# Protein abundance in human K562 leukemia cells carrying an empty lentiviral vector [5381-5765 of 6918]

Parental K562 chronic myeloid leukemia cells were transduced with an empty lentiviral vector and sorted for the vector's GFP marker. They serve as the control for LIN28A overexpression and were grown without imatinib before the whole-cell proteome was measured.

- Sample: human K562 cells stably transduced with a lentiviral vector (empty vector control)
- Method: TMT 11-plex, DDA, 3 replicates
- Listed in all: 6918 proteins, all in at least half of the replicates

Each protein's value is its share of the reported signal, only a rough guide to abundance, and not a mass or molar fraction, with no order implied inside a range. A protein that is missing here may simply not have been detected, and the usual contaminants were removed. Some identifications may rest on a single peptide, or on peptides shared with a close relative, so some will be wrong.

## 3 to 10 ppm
ABCA8 (ABC-type organic anion transporter ABCA8) [O94911]; ACD (Adrenocortical dysplasia protein homolog) [Q96AP0]; ACOX3 (Peroxisomal acyl-coenzyme A oxidase 3) [O15254]; ACP2 (Lysosomal acid phosphatase) [P11117]; AGGF1 (Angiogenic factor with G patch and FHA domains 1) [Q8N302]; AHDC1 (Transcription factor Gibbin) [Q5TGY3]; AHSP (Alpha-hemoglobin-stabilizing protein) [Q9NZD4]; AMBRA1 (Activating molecule in BECN1-regulated autophagy protein 1) [Q9C0C7].
AMZ2 (Archaemetzincin-2) [Q86W34]; ANKRD39 (Ankyrin repeat domain-containing protein 39) [Q53RE8]; ANO6 (Anoctamin-6) [Q4KMQ2]; AP4B1 (AP-4 complex subunit beta-1) [Q9Y6B7]; AP5M1 (AP-5 complex subunit mu-1) [Q9H0R1]; AP5Z1 (AP-5 complex subunit zeta-1) [O43299]; APBA2 (Amyloid-beta A4 precursor protein-binding family A member 2) [Q99767]; APC (Adenomatous polyposis coli protein) [P25054].
APOBR (Apolipoprotein B receptor) [Q0VD83]; ARHGEF10 (Rho guanine nucleotide exchange factor 10) [O15013]; ARL2BP (ADP-ribosylation factor-like protein 2-binding protein) [Q9Y2Y0]; ARNT (Aryl hydrocarbon receptor nuclear translocator) [P27540]; ARSA (Arylsulfatase A) [P15289]; ASB6 (Ankyrin repeat and SOCS box protein 6) [Q9NWX5]; ASRGL1 (Isoaspartyl peptidase/L-asparaginase) [Q7L266]; ATF1 (Cyclic AMP-dependent transcription factor ATF-1) [P18846].
ATM (Serine-protein kinase ATM) [Q13315]; ATP23 (Mitochondrial inner membrane protease ATP23 homolog) [Q9Y6H3]; ATP5PF (ATP synthase peripheral stalk subunit F6, mitochondrial) [P18859]; ATPAF2 (ATP synthase mitochondrial F1 complex assembly factor 2) [Q8N5M1]; ATXN7L3 (Ataxin-7-like protein 3) [Q14CW9]; AUTS2 (Autism susceptibility gene 2 protein) [Q8WXX7]; BBS9 (Protein PTHB1) [Q3SYG4]; BCAR1 (Breast cancer anti-estrogen resistance protein 1) [P56945].
BCL2L12 (Bcl-2-like protein 12) [Q9HB09]; BLTP3B (Bridge-like lipid transfer protein family member 3B) [A0JNW5]; BORCS5 (BLOC-1-related complex subunit 5) [Q969J3]; BRCA2 (Breast cancer type 2 susceptibility protein) [P51587]; BRPF3 (Bromodomain and PHD finger-containing protein 3) [Q9ULD4]; BRWD1 (Bromodomain and WD repeat-containing protein 1) [Q9NSI6]; BSCL2 (Seipin) [Q96G97]; C19orf25 (UPF0449 protein C19orf25) [Q9UFG5].
C1orf198 (Uncharacterized protein C1orf198) [Q9H425]; C2orf88 (Small membrane A-kinase anchor protein) [Q9BSF0]; CAMKK2 (Calcium/calmodulin-dependent protein kinase kinase 2) [Q96RR4]; CAPN15 (Calpain-15) [O75808]; CBX1 (Chromobox protein homolog 1) [P83916]; CBX4 (E3 SUMO-protein ligase CBX4) [O00257]; CCDC138 (Coiled-coil domain-containing protein 138) [Q96M89]; CCDC32 (Coiled-coil domain-containing protein 32) [Q9BV29].
CCNC (Cyclin-C) [P24863]; CCNT2 (Cyclin-T2) [O60583]; CD44 (CD44 antigen) [P16070]; CDK17 (Cyclin-dependent kinase 17) [Q00537]; CENPI (Centromere protein I) [Q92674]; CENPO (Centromere protein O) [Q9BU64]; CENPQ (Centromere protein Q) [Q7L2Z9]; CENPS (Centromere protein S) [Q8N2Z9].
CENPT (Centromere protein T) [Q96BT3]; CENPW (Centromere protein W) [Q5EE01]; CEP20 (Centrosomal protein 20) [Q96NB1]; CEP350 (Centrosome-associated protein 350) [Q5VT06]; CHMP2B (Charged multivesicular body protein 2b) [Q9UQN3]; CHST14 (Carbohydrate sulfotransferase 14) [Q8NCH0]; CIAO3 (Cytosolic iron-sulfur assembly component 3) [Q9H6Q4]; CLK3 (Dual specificity protein kinase CLK3) [P49761].
CLN3 (Battenin) [Q13286]; CLN5 (Bis(monoacylglycero)phosphate synthase CLN5) [O75503]; CMTR2 (Cap-specific mRNA (nucleoside-2'-O-)-methyltransferase 2) [Q8IYT2]; CNIH4 (Protein cornichon homolog 4) [Q9P003]; CNNM4 (Metal transporter CNNM4) [Q6P4Q7]; CNTRL (Centriolin) [Q7Z7A1]; COA6 (Cytochrome c oxidase assembly factor 6 homolog) [Q5JTJ3]; COQ7 (NADPH-dependent 3-demethoxyubiquinone 3-hydroxylase, mitochondrial) [Q99807].
COX17 (Cytochrome c oxidase copper chaperone) [Q14061]; COX18 (Cytochrome c oxidase assembly protein COX18, mitochondrial) [Q8N8Q8]; CRCP (DNA-directed RNA polymerase III subunit RPC9) [O75575]; CRTC1 (CREB-regulated transcription coactivator 1) [Q6UUV9]; CSNK1G1 (Casein kinase I isoform gamma-1) [Q9HCP0]; CXXC5 (CXXC-type zinc finger protein 5) [Q7LFL8]; CYB5A (Cytochrome b5) [P00167]; CYBC1 (Cytochrome b-245 chaperone 1) [Q9BQA9].
DCAF10 (DDB1- and CUL4-associated factor 10) [Q5QP82]; DCAF11 (DDB1- and CUL4-associated factor 11) [Q8TEB1]; DCTN6 (Dynactin subunit 6) [O00399]; DEGS1 (Sphingolipid delta(4)-desaturase DES1) [O15121]; DENND4B (DENN domain-containing protein 4B) [O75064]; DGKA (Diacylglycerol kinase alpha) [P23743]; DHTKD1 (2-oxoadipate dehydrogenase complex component E1) [Q96HY7]; DIP2A (Disco-interacting protein 2 homolog A) [Q14689].
DNAJB2 (DnaJ homolog subfamily B member 2) [P25686]; DNAJC30 (DnaJ homolog subfamily C member 30, mitochondrial) [Q96LL9]; DONSON (Protein downstream neighbor of Son) [Q9NYP3]; DOP1B (Protein DOP1B) [Q9Y3R5]; DPP8 (Dipeptidyl peptidase 8) [Q6V1X1]; DPY19L1 (Protein C-mannosyl-transferase DPY19L1) [Q2PZI1]; DYNC2I2 (Cytoplasmic dynein 2 intermediate chain 2) [Q96EX3]; E2F3 (Transcription factor E2F3) [O00716].
EBAG9 (Receptor-binding cancer antigen expressed on SiSo cells) [O00559]; ECM1 (Extracellular matrix protein 1) [Q16610]; EEF1AKMT2 (EEF1A lysine methyltransferase 2) [Q5JPI9]; EEIG2 (EEIG family member 2) [Q5T8I3]; EIF4EBP1 (Eukaryotic translation initiation factor 4E-binding protein 1) [Q13541]; EIF4ENIF1 (Eukaryotic translation initiation factor 4E transporter) [Q9NRA8]; ENOSF1 (Mitochondrial enolase superfamily member 1) [Q7L5Y1]; ENPP3 (Ectonucleotide pyrophosphatase/phosphodiesterase family member 3) [O14638].
EPB41L5 (Band 4.1-like protein 5) [Q9HCM4]; ERCC1 (DNA excision repair protein ERCC-1) [P07992]; ERCC6 (DNA excision repair protein ERCC-6) [Q03468]; ERGIC3 (Endoplasmic reticulum-Golgi intermediate compartment protein 3) [Q9Y282]; EVI5 (Ecotropic viral integration site 5 protein homolog) [O60447]; EXOC3L2 (Exocyst complex component 3-like protein 2) [Q2M3D2]; FADS3 (Fatty acid desaturase 3) [Q9Y5Q0]; FANCL (E3 ubiquitin-protein ligase FANCL) [Q9NW38].
FARP2 (FERM, ARHGEF and pleckstrin domain-containing protein 2) [O94887]; FBXL20 (F-box/LRR-repeat protein 20) [Q96IG2]; FBXO30 (F-box only protein 30) [Q8TB52]; FBXO42 (F-box only protein 42) [Q6P3S6]; FEM1A (Protein fem-1 homolog A) [Q9BSK4]; FHIP2A (FHF complex subunit HOOK interacting protein 2A) [Q5W0V3]; FMC1 (Protein FMC1 homolog) [Q96HJ9]; FNDC3A (Fibronectin type-III domain-containing protein 3A) [Q9Y2H6].
FURIN (Furin) [P09958]; GALNT11 (Polypeptide N-acetylgalactosaminyltransferase 11) [Q8NCW6]; GEN1 (Flap endonuclease GEN homolog 1) [Q17RS7]; GFI1B (Zinc finger protein Gfi-1b) [Q5VTD9]; GIGYF1 (GRB10-interacting GYF protein 1) [O75420]; GLCE (D-glucuronyl C5-epimerase) [O94923]; GMEB2 (Glucocorticoid modulatory element-binding protein 2) [Q9UKD1]; GNPNAT1 (Glucosamine 6-phosphate N-acetyltransferase) [Q96EK6].
GOLM2 (Protein GOLM2) [Q6P4E1]; GPAM (Glycerol-3-phosphate acyltransferase 1, mitochondrial) [Q9HCL2]; GPN3 (GPN-loop GTPase 3) [Q9UHW5]; GTF2H5 (General transcription factor IIH subunit 5) [Q6ZYL4]; GTF3C6 (General transcription factor 3C polypeptide 6) [Q969F1]; HDAC4 (Histone deacetylase 4) [P56524]; HERPUD2 (Homocysteine-responsive endoplasmic reticulum-resident ubiquitin-like domain member 2 protein) [Q9BSE4]; HIVEP1 (Zinc finger protein 40) [P15822].
HMX3 (Homeobox protein HMX3) [A6NHT5]; HSP90AA4P (Putative heat shock protein HSP 90-alpha A4) [Q58FG1]; HSPA1L (Heat shock 70 kDa protein 1-like) [P34931]; HSPA6 (Heat shock 70 kDa protein 6) [P17066]; IFT122 (Intraflagellar transport protein 122 homolog) [Q9HBG6]; IL18 (Interleukin-18) [Q14116]; IMMP2L (Mitochondrial inner membrane protease subunit 2) [Q96T52]; ING3 (Inhibitor of growth protein 3) [Q9NXR8].
INIP (SOSS complex subunit C) [Q9NRY2]; INTS15 (Integrator complex subunit 15) [Q96N11]; IQCB1 (IQ calmodulin-binding motif-containing protein 1) [Q15051]; ITGA2B (Integrin alpha-IIb) [P08514]; ITPRID2 (Protein ITPRID2) [P28290]; JUND (Transcription factor JunD) [P17535]; KANK2 (KN motif and ankyrin repeat domain-containing protein 2) [Q63ZY3]; KANSL2 (KAT8 regulatory NSL complex subunit 2) [Q9H9L4].
KAT5 (Histone acetyltransferase KAT5) [Q92993]; KCNK5 (Potassium channel subfamily K member 5) [O95279]; KCNN4 (Intermediate conductance calcium-activated potassium channel protein 4) [O15554]; KDM5B (Lysine-specific demethylase 5B) [Q9UGL1]; KIF16B (Kinesin-like protein KIF16B) [Q96L93]; KIF18A (Kinesin-like protein KIF18A) [Q8NI77]; KIF18B (Kinesin-like protein KIF18B) [Q86Y91]; KIF3A (Kinesin-like protein KIF3A) [Q9Y496].
KLF16 (Krueppel-like factor 16) [Q9BXK1]; KLHDC10 (Kelch domain-containing protein 10) [Q6PID8]; KLHL11 (Kelch-like protein 11) [Q9NVR0]; KLHL22 (Kelch-like protein 22) [Q53GT1]; KPTN (KICSTOR complex protein kaptin) [Q9Y664]; KRIT1 (Krev interaction trapped protein 1) [O00522]; L1RE1 (LINE-1 retrotransposable element ORF1 protein) [Q9UN81]; L3MBTL3 (Lethal(3)malignant brain tumor-like protein 3) [Q96JM7].
LAGE3 (EKC/KEOPS complex subunit LAGE3) [Q14657]; LDAF1 (Lipid droplet assembly factor 1) [Q96B96]; LIAS (Lipoyl synthase, mitochondrial) [O43766]; LIN9 (Protein lin-9 homolog) [Q5TKA1]; LITAF (Lipopolysaccharide-induced tumor necrosis factor-alpha factor) [Q99732]; LPGAT1 (Acyl-CoA:lysophosphatidylglycerol acyltransferase 1) [Q92604]; LRRC4B (Leucine-rich repeat-containing protein 4B) [Q9NT99]; LRRC58 (Leucine-rich repeat-containing protein 58) [Q96CX6].
LRRC8C (Volume-regulated anion channel subunit LRRC8C) [Q8TDW0]; MAD2L1BP (MAD2L1-binding protein) [Q15013]; MAF1 (Repressor of RNA polymerase III transcription MAF1 homolog) [Q9H063]; MAP2K3 (Dual specificity mitogen-activated protein kinase kinase 3) [P46734]; MAP4K5 (Mitogen-activated protein kinase kinase kinase kinase 5) [Q9Y4K4]; MAST2 (Microtubule-associated serine/threonine-protein kinase 2) [Q6P0Q8]; MCM10 (Protein MCM10 homolog) [Q7L590]; MDP1 (Magnesium-dependent phosphatase 1) [Q86V88].
MECR (Enoyl-[acyl-carrier-protein] reductase, mitochondrial) [Q9BV79]; MED29 (Mediator of RNA polymerase II transcription subunit 29) [Q9NX70]; MED31 (Mediator of RNA polymerase II transcription subunit 31) [Q9Y3C7]; MELK (Maternal embryonic leucine zipper kinase) [Q14680]; MIB2 (E3 ubiquitin-protein ligase MIB2) [Q96AX9]; MICAL1 ([F-actin]-monooxygenase MICAL1) [Q8TDZ2]; MIER3 (Mesoderm induction early response protein 3) [Q7Z3K6]; MINDY4 (Probable ubiquitin carboxyl-terminal hydrolase MINDY-4) [Q4G0A6].
MINK1 (Misshapen-like kinase 1) [Q8N4C8]; MITD1 (MIT domain-containing protein 1) [Q8WV92]; MLLT11 (Protein AF1q) [Q13015]; MMADHC (Cobalamin trafficking protein CblD) [Q9H3L0]; MOCOS (Molybdenum cofactor sulfurase) [Q96EN8]; MOCS2 (Molybdopterin synthase catalytic subunit) [O96007]; MPZL1 (Myelin protein zero-like protein 1) [O95297]; MRFAP1L2 (MORF4 family associated protein 1 like 2) [B2RBV5].
MRTFB (Myocardin-related transcription factor B) [Q9ULH7]; MSL3 (MSL complex subunit 3) [Q8N5Y2]; MT-ND1 (NADH-ubiquinone oxidoreductase chain 1) [P03886]; MTHFSD (Methenyltetrahydrofolate synthase domain-containing protein) [Q2M296]; MTRES1 (Mitochondrial transcription rescue factor 1) [Q9P0P8]; NAA30 (N-alpha-acetyltransferase 30) [Q147X3]; NANP (N-acylneuraminate-9-phosphatase) [Q8TBE9]; NCKAP5L (Nck-associated protein 5-like) [Q9HCH0].
NCS1 (Neuronal calcium sensor 1) [P62166]; NF2 (Merlin) [P35240]; NFYB (Nuclear transcription factor Y subunit beta) [P25208]; NHEJ1 (Non-homologous end-joining factor 1) [Q9H9Q4]; NIPA1 (Magnesium transporter NIPA1) [Q7RTP0]; NME6 (Nucleoside diphosphate kinase 6) [O75414]; NOD1 (Nucleotide-binding oligomerization domain-containing protein 1) [Q9Y239]; NR2F6 (Nuclear receptor subfamily 2 group F member 6) [P10588].
NUBPL (Iron-sulfur cluster transfer protein NUBPL) [Q8TB37]; NUDT19 (Acyl-coenzyme A diphosphatase NUDT19) [A8MXV4]; OBI1 (ORC ubiquitin ligase 1) [Q5W0B1]; ODF2 (Outer dense fiber protein 2) [Q5BJF6]; ORC6 (Origin recognition complex subunit 6) [Q9Y5N6]; OXLD1 (Oxidoreductase-like domain-containing protein 1) [Q5BKU9]; PANK2 (Pantothenate kinase 2, mitochondrial) [Q9BZ23]; PCGF5 (Polycomb group RING finger protein 5) [Q86SE9].
PCLAF (PCNA-associated factor) [Q15004]; PDE4DIP (Myomegalin) [Q5VU43]; PER3 (Period circadian protein homolog 3) [P56645]; PEX13 (Peroxisomal membrane protein PEX13) [Q92968]; PFKFB3 (6-phosphofructo-2-kinase/fructose-2,6-bisphosphatase 3) [Q16875]; PGM2L1 (Glucose 1,6-bisphosphate synthase) [Q6PCE3]; PHF1 (PHD finger protein 1) [O43189]; PHYKPL (5-phosphohydroxy-L-lysine phospho-lyase) [Q8IUZ5].
PIAS1 (E3 SUMO-protein ligase PIAS1) [O75925]; PICK1 (PRKCA-binding protein) [Q9NRD5]; PIGW (Glucosaminyl-phosphatidylinositol-acyltransferase PIGW) [Q7Z7B1]; PIK3CD (Phosphatidylinositol 4,5-bisphosphate 3-kinase catalytic subunit delta isoform) [O00329]; PIP4K2B (Phosphatidylinositol 5-phosphate 4-kinase type-2 beta) [P78356]; PLEKHG4 (Puratrophin-1) [Q58EX7]; PNPLA6 (Patatin-like phospholipase domain-containing protein 6) [Q8IY17]; POMGNT2 (Protein O-linked-mannose beta-1,4-N-acetylglucosaminyltransferase 2) [Q8NAT1].
PPFIA3 (Liprin-alpha-3) [O75145]; PPM1B (Protein phosphatase 1B) [O75688]; PPP1R13L (RelA-associated inhibitor) [Q8WUF5]; PPP1R21 (Protein phosphatase 1 regulatory subunit 21) [Q6ZMI0]; PPP1R35 (Protein phosphatase 1 regulatory subunit 35) [Q8TAP8]; PPP3CC (Serine/threonine-protein phosphatase 2B catalytic subunit gamma isoform) [P48454]; PRELID1 (PRELI domain-containing protein 1, mitochondrial) [Q9Y255]; PRMT9 (Protein arginine N-methyltransferase 9) [Q6P2P2].
PROSER1 (Proline and serine-rich protein 1) [Q86XN7]; PRR11 (Proline-rich protein 11) [Q96HE9]; PSMB8 (Proteasome subunit beta type-8) [P28062]; PTBP2 (Polypyrimidine tract-binding protein 2) [Q9UKA9]; PTPRF (Receptor-type tyrosine-protein phosphatase F) [P10586]; PUSL1 (tRNA pseudouridine synthase-like 1) [Q8N0Z8]; RAB29 (Ras-related protein Rab-7L1) [O14966]; RAB6B (Ras-related protein Rab-6B) [Q9NRW1].
RAD54L (DNA repair and recombination protein RAD54-like) [Q92698]; RALBP1 (RalA-binding protein 1) [Q15311]; RAMAC (RNA guanine-N7 methyltransferase activating subunit) [Q9BTL3]; RB1CC1 (RB1-inducible coiled-coil protein 1) [Q8TDY2]; RBFA (Putative ribosome-binding factor A, mitochondrial) [Q8N0V3]; RBFOX2 (RNA binding protein fox-1 homolog 2) [O43251]; RBM23 (Probable RNA-binding protein 23) [Q86U06]; RBP5 (Retinol-binding protein 5) [P82980].
RC3H1 (Roquin-1) [Q5TC82]; REEP3 (Receptor expression-enhancing protein 3) [Q6NUK4]; REXO5 (RNA exonuclease 5) [Q96IC2]; RGS14 (Regulator of G-protein signaling 14) [O43566]; RLF (Zinc finger protein Rlf) [Q13129]; RMDN2 (Regulator of microtubule dynamics protein 2) [Q96LZ7]; RNF126 (E3 ubiquitin-protein ligase RNF126) [Q9BV68]; RNF169 (E3 ubiquitin-protein ligase RNF169) [Q8NCN4].
RNF25 (E3 ubiquitin-protein ligase RNF25) [Q96BH1]; RNF34 (E3 ubiquitin-protein ligase RNF34) [Q969K3]; RNPC3 (RNA-binding region-containing protein 3) [Q96LT9]; RPAP2 (Putative RNA polymerase II subunit B1 CTD phosphatase RPAP2) [Q8IXW5]; RRM2B (Ribonucleoside-diphosphate reductase subunit M2 B) [Q7LG56]; RSPRY1 (RING finger and SPRY domain-containing protein 1) [Q96DX4]; RTL10 (Protein Bop) [Q7L3V2]; RUFY2 (RUN and FYVE domain-containing protein 2) [Q8WXA3].
SALL2 (Sal-like protein 2) [Q9Y467]; SARAF (Store-operated calcium entry-associated regulatory factor) [Q96BY9]; SC5D (Lathosterol oxidase) [O75845]; SCLY (Selenocysteine lyase) [Q96I15]; SCYL3 (Protein-associating with the carboxyl-terminal domain of ezrin) [Q8IZE3]; SDR39U1 (Epimerase family protein SDR39U1) [Q9NRG7]; SENP5 (Sentrin-specific protease 5) [Q96HI0]; SERF2 (Small EDRK-rich factor 2) [P84101].
SETD1B (Histone-lysine N-methyltransferase SETD1B) [Q9UPS6]; SFT2D1 (Vesicle transport protein SFT2A) [Q8WV19]; SFXN2 (Sideroflexin-2) [Q96NB2]; SGF29 (SAGA-associated factor 29) [Q96ES7]; SH3GL3 (Endophilin-A3) [Q99963]; SHPRH (E3 ubiquitin-protein ligase SHPRH) [Q149N8]; SLC12A9 (Solute carrier family 12 member 9) [Q9BXP2]; SLC25A14 (Brain mitochondrial carrier protein 1) [O95258].
SLC25A26 (Mitochondrial S-adenosylmethionine carrier protein) [Q70HW3]; SLC30A5 (Proton-coupled zinc antiporter SLC30A5) [Q8TAD4]; SLC30A6 (Zinc transporter 6) [Q6NXT4]; SLC7A11 (Cystine/glutamate transporter) [Q9UPY5]; SLC9A1 (Sodium/hydrogen exchanger 1) [P19634]; SLC9A6 (Sodium/hydrogen exchanger 6) [Q92581]; SMAD2 (Mothers against decapentaplegic homolog 2) [Q15796]; SMTN (Smoothelin) [P53814].
SMYD2 (N-lysine methyltransferase SMYD2) [Q9NRG4]; SNX14 (Sorting nexin-14) [Q9Y5W7]; SPATS2 (Spermatogenesis-associated serine-rich protein 2) [Q86XZ4]; SPECC1 (Cytospin-B) [Q5M775]; SPPL2B (Signal peptide peptidase-like 2B) [Q8TCT7]; SPTBN2 (Spectrin beta chain, non-erythrocytic 2) [O15020]; SREBF1 (Sterol regulatory element-binding protein 1) [P36956]; STIL (SCL-interrupting locus protein) [Q15468].
STRADA (STE20-related kinase adapter protein alpha) [Q7RTN6]; SUOX (Sulfite oxidase, mitochondrial) [P51687]; SYS1 (Protein SYS1 homolog) [Q8N2H4]; TAF8 (Transcription initiation factor TFIID subunit 8) [Q7Z7C8]; TBC1D14 (TBC1 domain family member 14) [Q9P2M4]; TCF3 (Transcription factor E2-alpha) [P15923]; TCP11L1 (T-complex protein 11-like protein 1) [Q9NUJ3]; TDRD3 (Tudor domain-containing protein 3) [Q9H7E2].
TDRKH (Tudor and KH domain-containing protein) [Q9Y2W6]; TENT2 (Poly(A) RNA polymerase GLD2) [Q6PIY7]; TENT4B (Terminal nucleotidyltransferase 4B) [Q8NDF8]; TENT5C (Terminal nucleotidyltransferase 5C) [Q5VWP2]; TESC (Calcineurin B homologous protein 3) [Q96BS2]; TFDP1 (Transcription factor Dp-1) [Q14186]; TGFBR1 (TGF-beta receptor type-1) [P36897]; TGFBRAP1 (Transforming growth factor-beta receptor-associated protein 1) [Q8WUH2].
TIMP1 (Metalloproteinase inhibitor 1) [P01033]; TLN2 (Talin-2) [Q9Y4G6]; TM7SF3 (Transmembrane 7 superfamily member 3) [Q9NS93]; TMED1 (Transmembrane emp24 domain-containing protein 1) [Q13445]; TMEM101 (Transmembrane protein 101) [Q96IK0]; TMEM126B (Complex I assembly factor TMEM126B, mitochondrial) [Q8IUX1]; TMEM175 (Endosomal/lysosomal proton channel TMEM175) [Q9BSA9]; TMUB1 (Transmembrane and ubiquitin-like domain-containing protein 1) [Q9BVT8].
TNIP1 (TNFAIP3-interacting protein 1) [Q15025]; TRIM41 (E3 ubiquitin-protein ligase TRIM41) [Q8WV44]; TRIM58 (E3 ubiquitin-protein ligase TRIM58) [Q8NG06]; TRMT13 (tRNA:m(4)X modification enzyme TRM13 homolog) [Q9NUP7]; TRMT2B (tRNA (uracil-5-)-methyltransferase homolog B) [Q96GJ1]; TRPM7 (Transient receptor potential cation channel subfamily M member 7) [Q96QT4]; TSEN54 (tRNA-splicing endonuclease subunit Sen54) [Q7Z6J9]; TSPAN13 (Tetraspanin-13) [O95857].
TSPAN14 (Tetraspanin-14) [Q8NG11]; TSPYL1 (Testis-specific Y-encoded-like protein 1) [Q9H0U9]; TSR3 (18S rRNA aminocarboxypropyltransferase) [Q9UJK0]; TUBB2B (Tubulin beta-2B chain) [Q9BVA1]; UBE2L6 (Ubiquitin/ISG15-conjugating enzyme E2 L6) [O14933]; UBXN2B (UBX domain-containing protein 2B) [Q14CS0]; UCK1 (Uridine-cytidine kinase 1) [Q9HA47]; UQCC6 (Ubiquinol-cytochrome c reductase complex assembly factor 6) [Q69YU5].
USP37 (Ubiquitin carboxyl-terminal hydrolase 37) [Q86T82]; VANGL1 (Vang-like protein 1) [Q8TAA9]; VMP1 (Vacuole membrane protein 1) [Q96GC9]; VPS13B (Intermembrane lipid transfer protein VPS13B) [Q7Z7G8]; VPS37C (Vacuolar protein sorting-associated protein 37C) [A5D8V6]; VTI1A (Vesicle transport through interaction with t-SNAREs homolog 1A) [Q96AJ9]; WBP4 (WW domain-binding protein 4) [O75554]; WDR24 (GATOR2 complex protein WDR24) [Q96S15].
WDSUB1 (WD repeat, SAM and U-box domain-containing protein 1) [Q8N9V3]; WIPF3 (WAS/WASL-interacting protein family member 3) [A6NGB9]; WIPI1 (WD repeat domain phosphoinositide-interacting protein 1) [Q5MNZ9]; WNK4 (Serine/threonine-protein kinase WNK4) [Q96J92]; XRCC3 (DNA repair protein XRCC3) [O43542]; YAE1 (Protein YAE1 homolog) [Q9NRH1]; YIPF3 (Protein YIPF3) [Q9GZM5]; YPEL5 (Protein yippee-like 5) [P62699].
YY1AP1 (YY1-associated protein 1) [Q9H869]; ZBTB21 (Zinc finger and BTB domain-containing protein 21) [Q9ULJ3]; ZC2HC1A (Zinc finger C2HC domain-containing protein 1A) [Q96GY0]; ZCCHC4 (rRNA N(6)-adenosine-methyltransferase ZCCHC4) [Q9H5U6]; ZFP36L2 (mRNA decay activator protein ZFP36L2) [P47974]; ZKSCAN8 (Zinc finger protein with KRAB and SCAN domains 8) [Q15776]; ZNF131 (Zinc finger protein 131) [P52739]; ZNF148 (Zinc finger protein 148) [Q9UQR1].
ZNF160 (Zinc finger protein 160) [Q9HCG1]; ZNF239 (Zinc finger protein 239) [Q16600]; ZNF445 (Zinc finger protein 445) [P59923]; ZNF507 (Zinc finger protein 507) [Q8TCN5]; ZNF512B (Zinc finger protein 512B) [Q96KM6]; ZNF518B (Zinc finger protein 518B) [Q9C0D4]; ZNF644 (Zinc finger protein 644) [Q9H582]; ZNF830 (Zinc finger protein 830) [Q96NB3].
ZZZ3 (ZZ-type zinc finger-containing protein 3) [Q8IYH5].